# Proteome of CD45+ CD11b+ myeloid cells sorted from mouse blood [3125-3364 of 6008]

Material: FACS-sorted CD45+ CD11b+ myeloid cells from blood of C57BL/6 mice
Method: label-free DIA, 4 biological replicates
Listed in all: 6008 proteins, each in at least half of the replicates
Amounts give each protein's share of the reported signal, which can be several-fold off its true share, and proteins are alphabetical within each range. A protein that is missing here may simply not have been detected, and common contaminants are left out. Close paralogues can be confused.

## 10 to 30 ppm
C1ra Complement C1r-A subcomponent
Ep400 E1A-binding protein p400
Fcgr3 Fc receptor, IgG, low affinity III
Odf2 Outer dense fiber protein 2
Plpbp Pyridoxal phosphate homeostasis protein
Shoc2 Leucine-rich repeat protein SHOC-2
Slc25a10 Mitochondrial dicarboxylate carrier
Vamp7 Vesicle-associated membrane protein 7
Znf865 Zinc finger protein 865

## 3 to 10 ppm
Abhd5 1-acylglycerol-3-phosphate O-acyltransferase ABHD5
Abi3bp ABI family member 3 binding protein
Acan Aggrecan core protein
Add2 Beta-adducin
Adgrg3 Adhesion G protein-coupled receptor G3
Adprs ADP-ribosylhydrolase ARH3
Agpat1 1-acyl-sn-glycerol-3-phosphate acyltransferase alpha
Agpat2 1-acyl-sn-glycerol-3-phosphate acyltransferase beta
Agpat4 1-acyl-sn-glycerol-3-phosphate acyltransferase delta
Aifm2 Ferroptosis suppressor protein 1
Arglu1 Arginine and glutamate-rich protein 1
Arhgef18 Rho guanine nucleotide exchange factor 18
Ark2n Arkadia (RNF111) N-terminal like PKA signaling regulator 2N
Armc1 Armadillo repeat-containing protein 1
Armc10 Armadillo repeat-containing protein 10
Armh3 Armadillo-like helical domain-containing protein 3
Atp2b1 Plasma membrane calcium-transporting ATPase 1
Atp6v0d1 V-type proton ATPase subunit d 1
Atxn2l Ataxin-2-like protein
Auh Methylglutaconyl-CoA hydratase, mitochondrial
B2m Beta-2-microglobulin
Babam2 BRISC and BRCA1-A complex member 2
Bcl7c B-cell CLL/lymphoma 7 protein family member C
Bin1 Bridging integrator 1
Bles03 UPF0696 protein C11orf68 homolog
Bphl Serine hydrolase BPHL
Bst1 ADP-ribosyl cyclase/cyclic ADP-ribose hydrolase
C1qbp Complement component 1 Q subcomponent-binding protein, mitochondrial
Camk1d Calcium/calmodulin-dependent protein kinase type 1D
Cask Peripheral plasma membrane protein CASK
Ccdc25 Coiled-coil domain-containing protein 25
Ccnk Cyclin-K
Ccr3 Probable C-C chemokine receptor type 3
Ccz1 Vacuolar fusion protein CCZ1 homolog
Cd68 Macrosialin
Cdk11b Cyclin-dependent kinase 11B
Cdk19 Cyclin-dependent kinase 19
Cep128 Centrosomal protein of 128 kDa
Cfap20 Cilia- and flagella-associated protein 20
Chchd2 Coiled-coil-helix-coiled-coil-helix domain-containing protein 2
Cherp Calcium homeostasis endoplasmic reticulum protein
Cln3 Battenin
Cnnm4 Metal transporter CNNM4
Cnot10 CCR4-NOT transcription complex subunit 10
Cnot6l CCR4-NOT transcription complex subunit 6-like
Coasy Bifunctional coenzyme A synthase
Comtd1 Catechol O-methyltransferase domain-containing protein 1
Cpsf2 Cleavage and polyadenylation specificity factor subunit 2
Crybg1 Crystallin beta-gamma domain containing 1
Ctnna1 Catenin alpha-1
Cwc22 Pre-mRNA-splicing factor CWC22 homolog
Dbt Lipoamide acyltransferase component of branched-chain alpha-keto acid dehydrogenase complex, mitochondrial
Ddah2 Putative hydrolase DDAH2
Ddr1 Epithelial discoidin domain-containing receptor 1
Dffa DNA fragmentation factor subunit alpha
Dffb DNA fragmentation factor subunit beta
Dlg1 Disks large homolog 1
Dnttip1 Deoxynucleotidyltransferase terminal-interacting protein 1
Dus3l tRNA-dihydrouridine(47) synthase
Dyrk1a Dual specificity tyrosine-phosphorylation-regulated kinase 1A
Eef1b Elongation factor 1-beta
Eif4e2 Eukaryotic translation initiation factor 4E type 2
Elmo2 Engulfment and cell motility protein 2
Emc1 ER membrane protein complex subunit 1
Emc7 Endoplasmic reticulum membrane protein complex subunit 7
Enoph1 Enolase-phosphatase E1
Epha4 Ephrin type-A receptor 4
Erlec1 Endoplasmic reticulum lectin 1
Erlin2 Erlin-2
Faf1 FAS-associated factor 1
Fah Fumarylacetoacetase
Fech Ferrochelatase, mitochondrial
FRRS1 Ferric-chelate reductase 1
Fxyd5 FXYD domain-containing ion transport regulator 5
G3bp2 Ras GTPase-activating protein-binding protein 2
Galm Galactose mutarotase
Galnt2 Polypeptide N-acetylgalactosaminyltransferase 2
Gimap7 GTPase, IMAP family member 7
Glo1 Lactoylglutathione lyase
Gnpnat1 Glucosamine 6-phosphate N-acetyltransferase
Gosr1 Golgi SNAP receptor complex member 1
Gphn Gephyrin
Grhpr Glyoxylate reductase/hydroxypyruvate reductase
Grn Progranulin
Gsk3b Glycogen synthase kinase-3 beta
Gspt2 Eukaryotic peptide chain release factor GTP-binding subunit ERF3B
Gtf2b Transcription initiation factor IIB
H2-Q7 H-2 class I histocompatibility antigen, Q7 alpha chain
Hacd2 Very-long-chain (3R)-3-hydroxyacyl-CoA dehydratase 2
Hmgcs1 Hydroxymethylglutaryl-CoA synthase, cytoplasmic
Igdcc4 Immunoglobulin superfamily DCC subclass member 4
Il17ra Interleukin-17 receptor A
Ints3 Integrator complex subunit 3
Ipo11 Importin-11
Isy1 Pre-mRNA-splicing factor ISY1 homolog
Ivd Isovaleryl-CoA dehydrogenase, mitochondrial
Kat8 Histone acetyltransferase KAT8
Kif1b Kinesin-like protein KIF1B
Klc4 Kinesin light chain 4
Lactb Serine beta-lactamase-like protein LACTB, mitochondrial
Larp1 La-related protein 1
Lman1 Protein ERGIC-53
Lmf2 Lipase maturation factor 2
Lpcat4 Lysophospholipid acyltransferase LPCAT4
Lpl Lipoprotein lipase
Lrch1 Leucine-rich repeat and calponin homology domain-containing protein 1
Lrrc40 Leucine-rich repeat-containing protein 40
Ltn1 E3 ubiquitin-protein ligase listerin
Macrod1 ADP-ribose glycohydrolase MACROD1
Masp1 Mannan-binding lectin serine protease 1
Mbd2 Methyl-CpG-binding domain protein 2
Mbp Myelin basic protein
Mecp2 Methyl-CpG-binding protein 2
Mfap1a/Mfap1b Microfibrillar-associated protein 1A
Mlh1 DNA mismatch repair protein Mlh1
Mms19 MMS19 nucleotide excision repair protein homolog
Mogat2 2-acylglycerol O-acyltransferase 2
Morc3 MORC family CW-type zinc finger protein 3
Mri1 Methylthioribose-1-phosphate isomerase
Mtmr12 Myotubularin-related protein 12
Mtmr9 Myotubularin-related protein 9
Mtnd1 NADH-ubiquinone oxidoreductase chain 1
Naaa N-acylethanolamine-hydrolyzing acid amidase
Ncapg Non-SMC condensin I complex, subunit G
Ncoa2 Nuclear receptor coactivator 2
Ncoa5 Nuclear receptor coactivator 5
Necap2 Adaptin ear-binding coat-associated protein 2
Nelfa Negative elongation factor A
Nfam1 NFAT activation molecule 1
Ngly1 Peptide-N(4)-(N-acetyl-beta-glucosaminyl)asparagine amidase
Nptn Neuroplastin
Nsdhl Sterol-4-alpha-carboxylate 3-dehydrogenase, decarboxylating
Nsmce2 E3 SUMO-protein ligase NSE2
Nt5dc2 5'-nucleotidase domain containing 2
Oard1 ADP-ribose glycohydrolase OARD1
Oasl2 2'-5'-oligoadenylate synthase-like protein 2
Orm1 Alpha-1-acid glycoprotein 1
P2rx4 P2X purinoceptor
Pan3 PAN2-PAN3 deadenylation complex subunit Pan3
Pbxip1 Pre-B-cell leukemia transcription factor-interacting protein 1
Pcif1 mRNA (2'-O-methyladenosine-N(6)-)-methyltransferase
Pes1 Pescadillo homolog
Pgm2l1 Glucose 1,6-bisphosphate synthase
Phip PH-interacting protein
Pik3r6 Phosphoinositide 3-kinase regulatory subunit 6
Plgrkt Plasminogen receptor (KT)
Polr2g DNA-directed RNA polymerase II subunit RPB7
Ppm1h Protein phosphatase 1H
Ppox Protoporphyrinogen oxidase
Ppp1r12c Protein phosphatase 1 regulatory subunit 12C
Ppp1r8 Nuclear inhibitor of protein phosphatase 1
Ppp1r9b Neurabin-2
Prcp Lysosomal Pro-X carboxypeptidase
Prkar2a cAMP-dependent protein kinase type II-alpha regulatory subunit
Prmt5 Protein arginine N-methyltransferase 5
Prpf3 U4/U6 small nuclear ribonucleoprotein Prp3
Psd4 PH and SEC7 domain-containing protein 4
Psmd14 26S proteasome non-ATPase regulatory subunit 14
Psme4 Proteasome activator complex subunit 4
Ptdss1 Phosphatidylserine synthase 1
Ptp4a1 Protein tyrosine phosphatase type IVA 1
Ptprj Receptor-type tyrosine-protein phosphatase eta
Ptpro Receptor-type tyrosine-protein phosphatase O
Q9CWU4 UPF0690 protein C1orf52 homolog
QNG1 Queuosine 5'-phosphate N-glycosylase/hydrolase
Rab28 Ras-related protein Rab-28
Ralgapa1 Ral GTPase activating protein, alpha subunit 1
Rap1gds1 Rap1 GTPase-GDP dissociation stimulator 1
Rbbp7 Histone-binding protein RBBP7
Rbm45 RNA-binding protein 45
Rfx1 MHC class II regulatory factor RFX1
Rhot1 Mitochondrial Rho GTPase 1
Rpa2 Replication protein A 32 kDa subunit
Rpp30 Ribonuclease P protein subunit p30
Sap30bp SAP30-binding protein
Scin Scinderin
Sec24b SEC24 homolog B, COPII coat complex component
Sema6d Semaphorin-6D
Sema7a Semaphorin-7A
Sidt2 SID1 transmembrane family member 2
Sigirr Single Ig IL-1-related receptor
Skic2 Superkiller complex protein 2
Slc12a6 Solute carrier family 12 member 6
Sms Spermine synthase
Sparc SPARC
Specc1 Sperm antigen with calponin homology and coiled-coil domains 1
Spn Leukosialin
Sptlc2 Serine palmitoyltransferase 2
Srbd1 S1 RNA-binding domain-containing protein 1
Srek1 Splicing regulatory glutamine/lysine-rich protein 1
Srpk2 SRSF protein kinase 2
Srsf9 Serine/arginine-rich splicing factor 9
Ssh2 Protein phosphatase Slingshot homolog 2
Stfa1 Stefin-1
Strn4 Striatin-4
Stx6 Syntaxin-6
Svep1 Sushi, von Willebrand factor type A, EGF and pentraxin domain-containing protein 1
Taf3 Transcription initiation factor TFIID subunit 3
Tbc1d10c Carabin
Tbc1d2 TBC1 domain family member 2A
Tbce Tubulin-specific chaperone E
Tbl2 Transducin beta-like protein 2
Thap11 THAP domain-containing protein 11
Thbs2 Thrombospondin-2
Thoc6 THO complex subunit 6 homolog
Tmed4 Transmembrane emp24 domain-containing protein 4
Tmod3 Tropomodulin-3
Tnfsf13b Tumor necrosis factor ligand superfamily member 13B
Tollip Toll-interacting protein
Top2a DNA topoisomerase 2-alpha
Trappc8 Trafficking protein particle complex 8
Trim21 E3 ubiquitin-protein ligase TRIM21
Trir Telomerase RNA component interacting RNase
Trmt1l tRNA (guanine(27)-N(2))-dimethyltransferase
Tsc22d4 TSC22 domain family protein 4
Ubxn4 UBX domain-containing protein 4
Ubxn6 UBX domain-containing protein 6
Ufc1 Ubiquitin-fold modifier-conjugating enzyme 1
Usp25 Ubiquitin carboxyl-terminal hydrolase 25
Vcf1 VCP nuclear cofactor family member 1
Vcpip1 Deubiquitinating protein VCPIP1
Vipas39 Spermatogenesis-defective protein 39 homolog
Vrk2 Serine/threonine-protein kinase VRK2
Washc1 WASH complex subunit 1
Wdr55 WD repeat-containing protein 55
Wrnip1 ATPase WRNIP1
Xaf1 XIAP-associated factor 1
Xylt2 Xylosyltransferase 2
Yeats4 YEATS domain-containing protein 4
Zbp1 Z-DNA-binding protein 1
Zfp971 Zinc finger protein 971